Bos taurus LGALS3 – Galectin

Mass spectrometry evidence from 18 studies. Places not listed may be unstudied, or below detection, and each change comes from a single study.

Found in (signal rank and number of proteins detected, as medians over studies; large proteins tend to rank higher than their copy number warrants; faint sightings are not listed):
  blastocyst	no. 88 of 2200 (2 studies, 50 to 130)
  endometrial epithelial cells	no. 120 of 1700 (1 study)
  myoblasts	no. 280 of 4800 (1 study)
  MDBK cells	no. 310 of 3100 (1 study)
  granulosa cells	no. 370 of 4100 (1 study)
  MDBK cells (Bos taurus with Caprine alphaherpesvirus 1)	no. 380 of 3100 (1 study)
  embryo	no. 410 of 1700 (1 study)
  4-6 cell embryo	no. 500 of 1600 (1 study)
  rumen epithelium	no. 760 of 3000 (1 study)
  8-12 cell embryo	no. 690 of 1600 (1 study)
  oocytes	no. 570 of 840 (1 study)
  submandibular gland	no. 1400 of 3100 (1 study)
  anterior pituitary	no. 1700 of 3800 (1 study)
  kidney	no. 2300 of 5200 (1 study)
  arcuate nucleus	no. 2200 of 4300 (1 study)

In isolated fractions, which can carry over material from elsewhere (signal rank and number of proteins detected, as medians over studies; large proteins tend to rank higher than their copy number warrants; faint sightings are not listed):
  lens cortex, insoluble fraction	no. 87 of 1200 (1 study)
  lens cortex, soluble fraction	no. 80 of 710 (1 study)
  oviduct, decellularized extracellular matrix	no. 320 of 2500 (1 study)
  uterine fluid, extracellular vesicles	no. 330 of 1600 (2 studies, 260 to 400)
  endometrium, decellularized extracellular matrix	no. 500 of 1900 (1 study)
  ovarian medulla, decellularized extracellular matrix	no. 660 of 2200 (1 study)

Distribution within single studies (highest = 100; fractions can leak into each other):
  blastocyst 100, 4-6 cell embryo 25, 8-12 cell embryo 17
  oviduct decellularized extracellular matrix 100, ovarian cortex decellularized extracellular matrix 54, endometrium decellularized extracellular matrix 44, ovarian medulla decellularized extracellular matrix 42

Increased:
  TNFα/IL-6/sIL-6R cytokines vs untreated — culture medium of knee articular cartilage explants from 1-2-week-old calves — 1.6× (n=3)
  mechanical injury vs uninjured — culture medium of knee articular cartilage explants from 1-2-week-old calves — 2.7× (n=3)
  injury plus cytokines vs untreated — culture medium of knee articular cartilage explants from 1-2-week-old calves — 3.1× (n=3)
  dexamethasone vs untreated — culture medium of knee articular cartilage explants from 1-2-week-old calves — 1.6× (n=3)

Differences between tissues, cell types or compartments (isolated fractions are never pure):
  outer cortex region 2 vs inner cortex — insoluble fraction of lens cortex fiber cells from bovine lenses — 1.6× lower (n=4)